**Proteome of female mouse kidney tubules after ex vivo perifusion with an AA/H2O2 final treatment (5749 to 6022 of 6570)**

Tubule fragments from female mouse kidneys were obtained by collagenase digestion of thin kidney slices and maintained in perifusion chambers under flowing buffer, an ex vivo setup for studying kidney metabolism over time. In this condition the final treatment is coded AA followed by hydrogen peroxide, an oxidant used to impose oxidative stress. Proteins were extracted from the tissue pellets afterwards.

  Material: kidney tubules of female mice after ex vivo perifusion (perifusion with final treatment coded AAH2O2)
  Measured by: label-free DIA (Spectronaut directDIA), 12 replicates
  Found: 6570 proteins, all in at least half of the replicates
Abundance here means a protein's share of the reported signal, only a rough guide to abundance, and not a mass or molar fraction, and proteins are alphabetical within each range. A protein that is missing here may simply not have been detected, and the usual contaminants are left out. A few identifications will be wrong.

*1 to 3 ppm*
  2410002F23Rik
  Aaas
  Abcc10
  Abl1
  Actr8
  Ak6
  Akap12
  Akap13
  Akap8l
  Aldh18a1
  Ambra1
  Ankmy2
  Ankrd50
  Ap1g2
  Apc
  Arhgap21
  Arhgap29
  Arhgap42
  Arhgef10l
  Armt1
  Arsk
  Asap1
  Asb6
  Atp1b2
  B4gat1
  Bet1
  Bltp1
  Blzf1
  Bmpr2
  Bptf
  Btbd9
  Camsap2
  Carm1
  Casp9
  Ccdc186
  Cdc40
  Cdc42ep1
  Cdk13
  Cds1
  Celsr2
  Cgrrf1
  Cic
  Clec16a
  Clic6
  Clns1a
  Col12a1
  Col14a1
  Coro2a
  Crb2
  Csnk1g1
  Cst6
  Ctcf
  Dcaf1
  Dennd1b
  Dennd3
  Dennd5a
  Dennd5b
  Dhx32
  Dhx38
  Dido1
  Dnaaf9
  Dnajb14
  Dnajc15
  Dnajc16
  Dnmt1
  Dock6
  Dph1
  Dsg2
  Dym
  Dync2i2
  Eeig1
  Ehmt1
  Ehmt2
  Eif2d
  Ell
  Epg5
  Ercc3
  Esrrg
  Fam120c
  Fam171a1
  Fastkd1
  Fbh1
  Fmnl3
  Foxp1
  Fras1
  Fto
  Gcc1
  Gdap2
  Ghr
  Gimap8
  Gkap1
  Gnl2
  Gramd2b
  Gsdme
  Helb
  Herc1
  Herpud2
  Hsd17b2
  Htra1
  Icmt
  Ift81
  Ighv1-31
  Il10rb
  Il13ra1
  Inpp5j
  Ints12
  Ints8
  Ipo8
  Iqce
  Irs2
  Iws1
  Jmjd6
  Jmy
  Kank4
  Kansl3
  Kat6a
  Kat7
  Katnb1
  Kcmf1
  Kdf1
  Kdm3b
  Klhdc4
  Kri1
  Llgl1
  Loxl2
  Lrch1
  Lsp1
  Lztr1
  Maco1
  Magi3
  Map2k5
  Map2k7
  Map3k11
  Mcam
  Med1
  Med30
  Mef2d
  Mettl13
  Mettl8
  Mical1
  Micall1
  Mindy4
  Minpp1
  Mkln1
  Morc2a
  Mospd1
  Mrgbp
  Mrtfb
  N4bp3
  Napepld
  Nbeal1
  Ncoa2
  Ndc1
  Nedd1
  Nostrin
  Npr1
  Nsd3
  Orai1
  Oxr1
  Pacc1
  Parp9
  Pde3a
  Pdzd2
  Peak1
  Pgap6
  Phf3
  Piezo1
  Pik3ca
  Pinx1
  Pld1
  Plscr4
  Plxna1
  Plxnb1
  Pogz
  Pold2
  Polr3a
  Polr3d
  Polr3e
  Pomgnt2
  Postn
  Prr15l
  Pten
  Ptgfrn
  Ptgr1
  Ptpn4
  Pum3
  Q3U595, Synaptic plasticity regulator PANTS
  Q9DAY5, UPF0669 protein C6orf120 homolog
  Qsox1
  R3hcc1
  R3hdm1
  R3hdm2
  Raph1
  Rasa1
  Rbfox2
  Rbm45
  Rexo4
  Rftn1
  Rfx5
  Rnf169
  Rnf2
  Rnf31
  Rpa3
  Rpp40
  Rsf1
  Rybp
  Sall2
  Sema4a
  Serping1
  Sh3bp1
  Sh3bp5
  Sipa1
  Sipa1l2
  Slc16a14
  Slc20a2
  Slc22a13
  Slc22a26
  Slc27a3
  Slc35e1
  Slc39a10
  Smarcal1
  Smc4
  Smg9
  Snrk
  Snx14
  Soat1
  Sos1
  Srcap
  Srfbp1
  Srgap2
  Stk26
  Sts
  Sytl4
  Taf1
  Tbc1d4
  Tceal3
  Tex10
  Tgfbi
  Thap11
  Tmem134
  Tmem169
  Tmem51
  Tmem67
  Tmod1
  Tox4
  Trim65
  Trim7
  Trnau1ap
  Tsc1
  Tsen34
  Tspan5
  Ttc27
  Ttc8
  Ttpa
  Ttyh3
  Tubgcp3
  Tut7
  Twf2
  Ube3b
  Urb1
  Urgcp
  Usf2
  Usp32
  Utp14a
  Utp20
  Utp6
  Vps41
  Vwa1
  Wapl
  Yju2
  Ythdf1
  Zc3h7b
  Zg16
  Zmynd8